# Uncharacterized protein YBR255C-A (YBR255C-A) in Saccharomyces cerevisiae [Q3E776]

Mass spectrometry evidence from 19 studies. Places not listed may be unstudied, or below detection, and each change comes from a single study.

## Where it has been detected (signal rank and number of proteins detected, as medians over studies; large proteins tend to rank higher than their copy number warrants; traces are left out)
cultured cells  no. 1900 of 3900 (11 studies, middle half 1500 to 1900)

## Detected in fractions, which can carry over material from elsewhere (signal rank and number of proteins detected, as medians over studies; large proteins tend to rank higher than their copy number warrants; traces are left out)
cultured cells, mitochondria  no. 430 of 2700 (4 studies, 270 to 570)

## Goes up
whole cells of Saccharomyces cerevisiae strain BY4741 | oleate vs glucose as carbon source | 4-fold (n=4)

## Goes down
Saccharomyces cerevisiae cells | 2 h recovery vs YPE growth, wild type | 2-fold (n=3)
clarified lysate of Saccharomyces cerevisiae BY4742 cells from log-phase culture | desiccated and rehydrated soluble fraction vs total lysate | quantified only in total lysate (n=3)
mitochondria isolated from Saccharomyces cerevisiae YPH499 cells | 37 °C vs 23 °C in wild type | 1.9-fold (n=4)

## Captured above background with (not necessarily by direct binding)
Psd1-His containing complexes from mitochondria of Saccharomyces cerevisiae | Psd1-His vs untagged wild type | 6.3-fold (n=4)
streptavidin pull-downs of biotinylated proteins from isolated mitochondria of Saccharomyces cerevisiae | intermembrane space APEX vs no APEX, wild type | quantified only in WT IMS-APEX (n=4)

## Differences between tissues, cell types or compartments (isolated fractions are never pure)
Saccharomyces cerevisiae cells expressing Elo3 bait grown in SCD complete medium | Elo3-isolated ER membranes vs whole cell lysate | 8.7-fold higher (n=3)
Saccharomyces cerevisiae cells expressing Rtn1 bait grown in SCD complete medium | Rtn1-isolated ER membranes vs whole cell lysate | 7.4-fold higher (n=3)